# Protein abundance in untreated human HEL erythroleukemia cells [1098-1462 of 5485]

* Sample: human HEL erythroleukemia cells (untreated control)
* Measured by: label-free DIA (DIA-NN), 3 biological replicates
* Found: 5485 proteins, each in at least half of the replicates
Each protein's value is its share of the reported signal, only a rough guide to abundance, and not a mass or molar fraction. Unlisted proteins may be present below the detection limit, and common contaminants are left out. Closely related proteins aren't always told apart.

ATP-dependent DNA helicase Q1 (RECQL): 0.017%; Phenylalanine--tRNA ligase alpha subunit (FARSA): 0.017%; Glycylpeptide N-tetradecanoyltransferase 1 (NMT1): 0.017%; Zinc finger Ran-binding domain-containing protein 2 (ZRANB2): 0.017%; Cytoplasmic dynein 1 intermediate chain 2 (DYNC1I2): 0.017%; Peptidyl-prolyl cis-trans isomerase NIMA-interacting 1 (PIN1): 0.017%; Complement C3 (C3): 0.017%; Spermine synthase (SMS): 0.017%.
Bleomycin hydrolase (BLMH): 0.017%; Cytochrome b-c1 complex subunit 7 (UQCRB): 0.017%; cAMP-dependent protein kinase catalytic subunit beta (PRKACB): 0.017%; Ubiquitin-associated domain-containing protein 2 (UBAC2): 0.017%; Serine--tRNA ligase, cytoplasmic (SARS1): 0.017%; Antigen peptide transporter 2 (TAP2): 0.017%; F-actin-capping protein subunit alpha-2 (CAPZA2): 0.017%; Nuclear pore complex protein Nup50 (NUP50): 0.017%.
Guanine nucleotide-binding protein-like 3 (GNL3): 0.017%; Protein SON (SON): 0.017%; Delta(14)-sterol reductase LBR (LBR): 0.017%; Mitochondrial import inner membrane translocase subunit Tim13 (TIMM13): 0.017%; Ribonucleoside-diphosphate reductase subunit M2 (RRM2): 0.016%; SWI/SNF complex subunit SMARCC2 (SMARCC2): 0.016%; Platelet endothelial cell adhesion molecule (PECAM1): 0.016%; Transcription factor A, mitochondrial (TFAM): 0.016%.
Rho GTPase-activating protein 25 (ARHGAP25): 0.016%; Density-regulated protein (DENR): 0.016%; Spliceosome associated factor 3, U4/U6 recycling protein (SART3): 0.016%; Nuclear mitotic apparatus protein 1 (NUMA1): 0.016%; Single-stranded DNA-binding protein 3 (SSBP3): 0.016%; HEAT repeat-containing protein 1 (HEATR1): 0.016%; Ubiquitin-conjugating enzyme E2 Z (UBE2Z): 0.016%; Aldo-keto reductase family 1 member A1 (AKR1A1): 0.016%.
Phosphoribosylformylglycinamidine synthase (PFAS): 0.016%; Lon protease homolog, mitochondrial (LONP1): 0.016%; Asparagine synthetase [glutamine-hydrolyzing] (ASNS): 0.016%; Histone acetyltransferase type B catalytic subunit (HAT1): 0.016%; Phosphoenolpyruvate carboxykinase [GTP], mitochondrial (PCK2): 0.016%; Exportin-1 (XPO1): 0.016%; IST1 homolog (IST1): 0.016%; Transportin-1 (TNPO1): 0.016%.
Calpain-1 catalytic subunit (CAPN1): 0.016%; Ankyrin-1 (ANK1): 0.016%; Platelet-activating factor acetylhydrolase IB subunit beta (PAFAH1B1): 0.016%; High mobility group nucleosome-binding domain-containing protein 3 (HMGN3): 0.016%; EH domain-containing protein 1 (EHD1): 0.016%; Small glutamine-rich tetratricopeptide repeat-containing protein alpha (SGTA): 0.016%; Tryptophan--tRNA ligase, cytoplasmic (WARS1): 0.016%; Probable serine carboxypeptidase CPVL (CPVL): 0.016%.
AP-1 complex subunit beta-1 (AP1B1): 0.016%; H/ACA ribonucleoprotein complex subunit 2 (NHP2): 0.016%; ATP synthase F(0) complex subunit 8 (MT-ATP8): 0.016%; Golgi-specific brefeldin A-resistance guanine nucleotide exchange factor 1 (GBF1): 0.016%; Apolipoprotein E (APOE): 0.016%; Serpin H1 (SERPINH1): 0.016%; Prefoldin subunit 1 (PFDN1): 0.016%; Dual specificity mitogen-activated protein kinase kinase 1 (MAP2K1): 0.016%.
Clathrin light chain B (CLTB): 0.016%; ATP-dependent RNA helicase DDX19B (DDX19B): 0.016%; Ran GTPase-activating protein 1 (RANGAP1): 0.016%; Catechol O-methyltransferase (COMT): 0.016%; Prostaglandin G/H synthase 1 (PTGS1): 0.016%; Alkyldihydroxyacetonephosphate synthase, peroxisomal (AGPS): 0.016%; N-acetylneuraminate-9-phosphate synthase (NANS): 0.016%; Carnitine O-palmitoyltransferase 1, liver isoform (CPT1A): 0.016%.
Eukaryotic translation initiation factor 3 subunit B (EIF3B): 0.016%; Coronin-1B (CORO1B): 0.016%; Cell division cycle 5-like protein (CDC5L): 0.016%; AH receptor-interacting protein (AIP): 0.016%; Non-histone chromosomal protein HMG-17 (HMGN2): 0.016%; Nucleoplasmin-3 (NPM3): 0.016%; Coiled-coil domain-containing protein 124 (CCDC124): 0.016%; Erlin-2 (ERLIN2): 0.016%.
Protein ERGIC-53 (LMAN1): 0.016%; Glutamate-rich WD repeat-containing protein 1 (GRWD1): 0.016%; Replication protein A 14 kDa subunit (RPA3): 0.016%; Cathepsin S (CTSS): 0.016%; Protein transport protein Sec61 subunit alpha isoform 1 (SEC61A1): 0.016%; Nucleolysin TIAR (TIAL1): 0.016%; Sorting nexin-2 (SNX2): 0.015%; Ubiquitin carboxyl-terminal hydrolase 5 (USP5): 0.015%.
U2 small nuclear ribonucleoprotein B'' (SNRPB2): 0.015%; N-alpha-acetyltransferase 50 (NAA50): 0.015%; Eukaryotic translation initiation factor 1A, X-chromosomal (EIF1AX): 0.015%; ADP-ribosylation factor-like protein 1 (ARL1): 0.015%; ORM1-like protein 2 (ORMDL2): 0.015%; Thioredoxin reductase 1, cytoplasmic (TXNRD1): 0.015%; Cytochrome c oxidase copper chaperone (COX17): 0.015%; Set1/Ash2 histone methyltransferase complex subunit ASH2 (ASH2L): 0.015%.
Choline-phosphate cytidylyltransferase A (PCYT1A): 0.015%; WD repeat-containing protein 74 (WDR74): 0.015%; C-terminal-binding protein 1 (CTBP1): 0.015%; Ras-related protein Rab-5B (RAB5B): 0.015%; Dihydropyrimidinase-related protein 2 (DPYSL2): 0.015%; Large proline-rich protein BAG6 (BAG6): 0.015%; 3-hydroxyacyl-CoA dehydrogenase type-2 (HSD17B10): 0.015%; WD repeat-containing protein 43 (WDR43): 0.015%.
Microtubule-associated protein RP/EB family member 2 (MAPRE2): 0.015%; Selenide, water dikinase 1 (SEPHS1): 0.015%; UBX domain-containing protein 1 (UBXN1): 0.015%; Calcium homeostasis endoplasmic reticulum protein (CHERP): 0.015%; POTE ankyrin domain family member E (POTEE): 0.015%; Pre-mRNA-processing factor 40 homolog A (PRPF40A): 0.015%; Adenylate kinase isoenzyme 1 (AK1): 0.015%; V-type proton ATPase subunit G 1 (ATP6V1G1): 0.015%.
Programmed cell death protein 5 (PDCD5): 0.015%; Putative divalent cation/proton antiporter TMEM165 (TMEM165): 0.015%; Protein SGT1 homolog (SUGT1): 0.015%; Mitochondrial import receptor subunit TOM70 (TOMM70): 0.015%; Ubiquitin-associated protein 2-like (UBAP2L): 0.015%; Mitochondrial import inner membrane translocase subunit TIM50 (TIMM50): 0.015%; Ras-related protein Rab-8A (RAB8A): 0.015%; Heterochromatin protein 1-binding protein 3 (HP1BP3): 0.015%.
Protein transport protein Sec23B (SEC23B): 0.015%; Protein Red (IK): 0.015%; N-myc-interactor (NMI): 0.015%; Ras suppressor protein 1 (RSU1): 0.015%; E3 ubiquitin-protein ligase RNF113A (RNF113A): 0.015%; Ubiquitin-conjugating enzyme E2 G2 (UBE2G2): 0.015%; Multifunctional methyltransferase subunit TRM112-like protein (TRMT112): 0.015%; Annexin A6 (ANXA6): 0.015%.
Mitochondrial-processing peptidase subunit alpha (PMPCA): 0.015%; Tripeptidyl-peptidase 2 (TPP2): 0.015%; Guanine nucleotide-exchange factor SEC12 (PREB): 0.015%; Oligoribonuclease, mitochondrial (REXO2): 0.015%; tRNA methyltransferase 10 homolog C (TRMT10C): 0.015%; Saccharopine dehydrogenase-like oxidoreductase (SCCPDH): 0.015%; DNA mismatch repair protein Msh2 (MSH2): 0.015%; Developmentally-regulated GTP-binding protein 1 (DRG1): 0.015%.
Nuclear protein localization protein 4 homolog (NPLOC4): 0.015%; ADP-ribosylation factor-like protein 6-interacting protein 1 (ARL6IP1): 0.015%; NPC intracellular cholesterol transporter 2 (NPC2): 0.015%; Adipocyte plasma membrane-associated protein (APMAP): 0.015%; Protein FAM98B (FAM98B): 0.015%; Splicing factor 1 (SF1): 0.015%; Prefoldin subunit 6 (PFDN6): 0.015%; Probable ATP-dependent RNA helicase DDX46 (DDX46): 0.015%.
U3 small nucleolar RNA-associated protein 18 homolog (UTP18): 0.015%; Monocarboxylate transporter 1 (SLC16A1): 0.015%; Cell growth-regulating nucleolar protein (LYAR): 0.015%; PAT complex subunit CCDC47 (CCDC47): 0.015%; Phosphoglucomutase-1 (PGM1): 0.015%; Vacuolar protein sorting-associated protein 26A (VPS26A): 0.015%; Sodium-coupled neutral amino acid transporter 5 (SLC38A5): 0.015%; Pyruvate dehydrogenase E1 component subunit alpha, somatic form, mitochondrial (PDHA1): 0.015%.
Glutathione S-transferase Mu 1 (GSTM1): 0.015%; Flotillin-2 (FLOT2): 0.015%; Translin (TSN): 0.015%; Ezrin (EZR): 0.015%; PHD finger-like domain-containing protein 5A (PHF5A): 0.015%; Protein LSM12 (LSM12): 0.015%; Ribonucleoprotein PTB-binding 1 (RAVER1): 0.015%; Acyl-CoA 6-desaturase (FADS2): 0.015%.
Beta-catenin-like protein 1 (CTNNBL1): 0.015%; SUMO-activating enzyme subunit 1 (SAE1): 0.015%; RNA-binding protein with multiple splicing 2 (RBPMS2): 0.015%; Large ribosomal subunit protein uL29m (MRPL47): 0.015%; Alpha-mannosidase 2C1 (MAN2C1): 0.015%; Ubiquilin-1 (UBQLN1): 0.015%; Eukaryotic translation initiation factor 5 (EIF5): 0.015%; Adapter SH3BGRL (SH3BGRL): 0.015%.
ER membrane protein complex subunit 8 (EMC8): 0.014%; U4/U6 small nuclear ribonucleoprotein Prp31 (PRPF31): 0.014%; Glutathione reductase, mitochondrial (GSR): 0.014%; Protein Niban 2 (NIBAN2): 0.014%; CD82 antigen (CD82): 0.014%; Glutathione S-transferase LANCL1 (LANCL1): 0.014%; Structural maintenance of chromosomes protein 1A (SMC1A): 0.014%; Ubiquitin recognition factor in ER-associated degradation protein 1 (UFD1): 0.014%.
Cleavage and polyadenylation specificity factor subunit 7 (CPSF7): 0.014%; Trafficking protein particle complex subunit 3 (TRAPPC3): 0.014%; Unconventional myosin-Va (MYO5A): 0.014%; NADH-ubiquinone oxidoreductase 75 kDa subunit, mitochondrial (NDUFS1): 0.014%; ER membrane protein complex subunit 1 (EMC1): 0.014%; NudC domain-containing protein 2 (NUDCD2): 0.014%; Rho guanine nucleotide exchange factor 2 (ARHGEF2): 0.014%; Serine/threonine-protein phosphatase PP1-gamma catalytic subunit (PPP1CC): 0.014%.
Glutamine--fructose-6-phosphate aminotransferase [isomerizing] 1 (GFPT1): 0.014%; NADH dehydrogenase [ubiquinone] 1 alpha subcomplex subunit 8 (NDUFA8): 0.014%; Acidic leucine-rich nuclear phosphoprotein 32 family member E (ANP32E): 0.014%; RAD51-associated protein 1 (RAD51AP1): 0.014%; Translation machinery-associated protein 16 (TMA16): 0.014%; Cyclin-dependent kinase 2 (CDK2): 0.014%; Luc7-like protein 3 (LUC7L3): 0.014%; C-terminal-binding protein 2 (CTBP2): 0.014%.
Clathrin interactor 1 (CLINT1): 0.014%; Protein O-mannose kinase (POMK): 0.014%; Receptor-type tyrosine-protein phosphatase C (PTPRC): 0.014%; Myosin-6 (MYH6): 0.014%; ATP-dependent RNA helicase DDX18 (DDX18): 0.014%; Exportin-5 (XPO5): 0.014%; Tetratricopeptide repeat protein 1 (TTC1): 0.014%; Histone chaperone ASF1A (ASF1A): 0.014%.
Host cell factor 1 (HCFC1): 0.014%; Chromodomain-helicase-DNA-binding protein 4 (CHD4): 0.014%; Beta-actin-like protein 2 (ACTBL2): 0.014%; Protein-lysine N-trimethyltransferase SMYD5 (SMYD5): 0.014%; E3 ubiquitin-protein ligase HUWE1 (HUWE1): 0.014%; Engulfment and cell motility protein 1 (ELMO1): 0.014%; UDP-glucose:glycoprotein glucosyltransferase 1 (UGGT1): 0.014%; Phosphopantothenate--cysteine ligase (PPCS): 0.014%.
26S proteasome non-ATPase regulatory subunit 12 (PSMD12): 0.014%; Nicotinate phosphoribosyltransferase (NAPRT): 0.014%; WD repeat-containing protein 5 (WDR5): 0.014%; Small nuclear ribonucleoprotein F (SNRPF): 0.014%; Succinyl-CoA:3-ketoacid coenzyme A transferase 1, mitochondrial (OXCT1): 0.014%; Protein PML (PML): 0.014%; DNA-directed RNA polymerases I, II, and III subunit RPABC3 (POLR2H): 0.014%; Probable ATP-dependent RNA helicase DDX10 (DDX10): 0.014%.
Disintegrin and metalloproteinase domain-containing protein 10 (ADAM10): 0.014%; NADH dehydrogenase [ubiquinone] iron-sulfur protein 8, mitochondrial (NDUFS8): 0.014%; CLIP-associating protein 1 (CLASP1): 0.014%; Nuclear pore complex protein Nup133 (NUP133): 0.014%; Melanoma-associated antigen D2 (MAGED2): 0.014%; NADH dehydrogenase [ubiquinone] 1 beta subcomplex subunit 11, mitochondrial (NDUFB11): 0.014%; Solute carrier family 2, facilitated glucose transporter member 1 (SLC2A1): 0.014%; Tropomyosin alpha-3 chain (TPM3): 0.014%.
Omega-amidase NIT2 (NIT2): 0.014%; YTH domain-containing family protein 3 (YTHDF3): 0.014%; Chromobox protein homolog 5 (CBX5): 0.014%; Transmembrane emp24 domain-containing protein 9 (TMED9): 0.014%; Scavenger receptor class B member 1 (SCARB1): 0.014%; Neuroblast differentiation-associated protein AHNAK (AHNAK): 0.014%; Coatomer subunit epsilon (COPE): 0.014%; Ribosome biogenesis protein BRX1 homolog (BRIX1): 0.014%.
Exportin-7 (XPO7): 0.014%; Condensin complex subunit 1 (NCAPD2): 0.014%; RNA polymerase-associated protein RTF1 homolog (RTF1): 0.014%; Zinc finger RNA-binding protein (ZFR): 0.014%; MAP kinase-activated protein kinase 3 (MAPKAPK3): 0.014%; Ras-related protein Ral-A (RALA): 0.014%; ADP-ribosylhydrolase ARH3 (ADPRS): 0.014%; Vesicle-trafficking protein SEC22b (SEC22B): 0.014%.
Glutamate dehydrogenase 1, mitochondrial (GLUD1): 0.014%; Pescadillo homolog (PES1): 0.014%; Syntaxin-11 (STX11): 0.014%; Nucleosome assembly protein 1-like 4 (NAP1L4): 0.014%; Inosine triphosphate pyrophosphatase (ITPA): 0.014%; Intercellular adhesion molecule 2 (ICAM2): 0.014%; Transmembrane protein 43 (TMEM43): 0.014%; N(4)-(beta-N-acetylglucosaminyl)-L-asparaginase (AGA): 0.013%.
Solute carrier family 2, facilitated glucose transporter member 3 (SLC2A3): 0.013%; Structural maintenance of chromosomes protein 3 (SMC3): 0.013%; Ribosomal protein S6 kinase alpha-1 (RPS6KA1): 0.013%; G patch domain-containing protein 8 (GPATCH8): 0.013%; Ribosomal biogenesis protein LAS1L (LAS1L): 0.013%; Tyrosine-protein kinase CSK (CSK): 0.013%; Syntaxin-7 (STX7): 0.013%; Ribosomal RNA small subunit methyltransferase NEP1 (EMG1): 0.013%.
Core-binding factor subunit beta (CBFB): 0.013%; Aminopeptidase B (RNPEP): 0.013%; SNW domain-containing protein 1 (SNW1): 0.013%; Glycogen phosphorylase, liver form (PYGL): 0.013%; Paraspeckle component 1 (PSPC1): 0.013%; Mitotic spindle assembly checkpoint protein MAD2A (MAD2L1): 0.013%; Receptor-interacting serine/threonine-protein kinase 1 (RIPK1): 0.013%; Superkiller complex protein 8 (SKIC8): 0.013%.
SAM domain-containing protein SAMSN-1 (SAMSN1): 0.013%; cAMP-dependent protein kinase type II-beta regulatory subunit (PRKAR2B): 0.013%; Integrin beta-3 (ITGB3): 0.013%; Cholesterol side-chain cleavage enzyme, mitochondrial (CYP11A1): 0.013%; High mobility group nucleosome-binding domain-containing protein 5 (HMGN5): 0.013%; Cysteine and glycine-rich protein 1 (CSRP1): 0.013%; Golgi reassembly-stacking protein 2 (GORASP2): 0.013%; SWI/SNF-related matrix-associated actin-dependent regulator of chromatin subfamily A member 5 (SMARCA5): 0.013%.
Cytoplasmic FMR1-interacting protein 1 (CYFIP1): 0.013%; Malectin (MLEC): 0.013%; Chromobox protein homolog 1 (CBX1): 0.013%; Ribosome biogenesis regulatory protein homolog (RRS1): 0.013%; Sorting nexin-12 (SNX12): 0.013%; NADH dehydrogenase [ubiquinone] 1 alpha subcomplex subunit 9, mitochondrial (NDUFA9): 0.013%; Aldehyde dehydrogenase family 16 member A1 (ALDH16A1): 0.013%; Protein 4.1 (EPB41): 0.013%.
Tubulin beta-2A chain (TUBB2A): 0.013%; Signal recognition particle subunit SRP68 (SRP68): 0.013%; Vacuolar protein sorting-associated protein 4B (VPS4B): 0.013%; Ribosomal RNA processing protein 1 homolog A (RRP1): 0.013%; NHL repeat-containing protein 2 (NHLRC2): 0.013%; Dynamin-2 (DNM2): 0.013%; Mitochondrial fission 1 protein (FIS1): 0.013%; Cartilage-associated protein (CRTAP): 0.013%.
Probable ATP-dependent RNA helicase DDX23 (DDX23): 0.013%; MKI67 FHA domain-interacting nucleolar phosphoprotein (NIFK): 0.013%; GPI-anchor transamidase component PIGS (PIGS): 0.013%; Treacle protein (TCOF1): 0.013%; Xaa-Pro dipeptidase (PEPD): 0.013%; Proteasomal ubiquitin receptor ADRM1 (ADRM1): 0.013%; Small ribosomal subunit protein mS27 (MRPS27): 0.013%; NADH dehydrogenase [ubiquinone] flavoprotein 1, mitochondrial (NDUFV1): 0.013%.
Serine/threonine-protein kinase MARK2 (MARK2): 0.013%; Heme oxygenase 2 (HMOX2): 0.013%; Protein BUD31 homolog (BUD31): 0.013%; Nectin-2 (NECTIN2): 0.013%; Drebrin-like protein (DBNL): 0.013%; Deoxycytidine kinase (DCK): 0.013%; Inositol monophosphatase 1 (IMPA1): 0.013%; Phosphatidylinositol-binding clathrin assembly protein (PICALM): 0.013%.
Charged multivesicular body protein 5 (CHMP5): 0.013%; Clustered mitochondria protein homolog (CLUH): 0.013%; Peroxisomal multifunctional enzyme type 2 (HSD17B4): 0.013%; Serine/threonine-protein kinase VRK1 (VRK1): 0.013%; U3 small nucleolar RNA-interacting protein 2 (RRP9): 0.013%; Mitochondrial-processing peptidase subunit beta (PMPCB): 0.013%; Replication factor C subunit 5 (RFC5): 0.013%; RRP12-like protein (RRP12): 0.013%.
(E3-independent) E2 ubiquitin-conjugating enzyme (UBE2O): 0.013%; N-acetyltaurine hydrolase (PTER): 0.013%; Splicing factor 3B subunit 4 (SF3B4): 0.013%; Serine/threonine-protein kinase 10 (STK10): 0.013%; Mitochondrial inner membrane protein OXA1L (OXA1L): 0.013%; Ribosomal RNA processing protein 1 homolog B (RRP1B): 0.013%; Adrenodoxin, mitochondrial (FDX1): 0.013%; BRI3-binding protein (BRI3BP): 0.013%.
Steroidogenic acute regulatory protein, mitochondrial (STAR): 0.013%; Plastin-3 (PLS3): 0.013%; Plectin (PLEC): 0.012%; Serine/threonine-protein kinase 26 (STK26): 0.012%; E3 SUMO-protein ligase RanBP2 (RANBP2): 0.012%; Chromatin target of PRMT1 protein (CHTOP): 0.012%; Guanine nucleotide-binding protein subunit beta-4 (GNB4): 0.012%; Transmembrane 9 superfamily member 4 (TM9SF4): 0.012%.
Dual specificity mitogen-activated protein kinase kinase 7 (MAP2K7): 0.012%; Dipeptidyl peptidase 2 (DPP7): 0.012%; Glutathione synthetase (GSS): 0.012%; Alternative protein MKKS (MKKS): 0.012%; Methionine adenosyltransferase 2 subunit beta (MAT2B): 0.012%; PRA1 family protein 3 (ARL6IP5): 0.012%; Protein MIX23 (MIX23): 0.012%; Actin-related protein 2/3 complex subunit 2 (ARPC2): 0.012%.
Ras GTPase-activating-like protein IQGAP1 (IQGAP1): 0.012%; Mitochondrial chaperone BCS1 (BCS1L): 0.012%; Leucine-rich repeat-containing protein 47 (LRRC47): 0.012%; Calcium-binding protein 39 (CAB39): 0.012%; Nucleoporin Nup37 (NUP37): 0.012%; Translocation protein SEC63 homolog (SEC63): 0.012%; Proliferation marker protein Ki-67 (MKI67): 0.012%; Cell cycle control protein 50A (TMEM30A): 0.012%.
SWI/SNF-related matrix-associated actin-dependent regulator of chromatin subfamily D member 2 (SMARCD2): 0.012%; Peptidyl-prolyl cis-trans isomerase FKBP10 (FKBP10): 0.012%; Protein RRP5 homolog (PDCD11): 0.012%; Vacuolar protein sorting-associated protein 35 (VPS35): 0.012%; Condensin complex subunit 2 (NCAPH): 0.012%; H/ACA ribonucleoprotein complex subunit 1 (GAR1): 0.012%; Adenosine kinase (ADK): 0.012%; Cystathionine beta-synthase (CBS): 0.012%.
Exosome RNA helicase MTR4 (MTREX): 0.012%; Protein FRG1 (FRG1): 0.012%; Nuclear pore complex protein Nup155 (NUP155): 0.012%; Cysteine and histidine-rich domain-containing protein 1 (CHORDC1): 0.012%; TBC1 domain family member 15 (TBC1D15): 0.012%; Vesicle-associated membrane protein 3 (VAMP3): 0.012%; Four and a half LIM domains protein 2 (FHL2): 0.012%; Squalene synthase (FDFT1): 0.012%.
Dipeptidyl peptidase 3 (DPP3): 0.012%; Oligosaccharyltransferase complex subunit OSTC (OSTC): 0.012%; Zinc finger CCCH-type antiviral protein 1 (ZC3HAV1): 0.012%; Erythroid transcription factor (GATA1): 0.012%; Non-histone chromosomal protein HMG-14 (HMGN1): 0.012%; Serine/threonine-protein phosphatase 6 regulatory subunit 3 (PPP6R3): 0.012%; DNA-directed RNA polymerase II subunit RPB2 (POLR2B): 0.012%; COP9 signalosome complex subunit 7b (COPS7B): 0.012%.
Large ribosomal subunit protein uL16m (MRPL16): 0.012%; Aminopeptidase N (ANPEP): 0.012%; Methionine aminopeptidase 2 (METAP2): 0.012%; Tricarboxylate transport protein, mitochondrial (SLC25A1): 0.012%; Ribosome-recycling factor, mitochondrial (MRRF): 0.012%.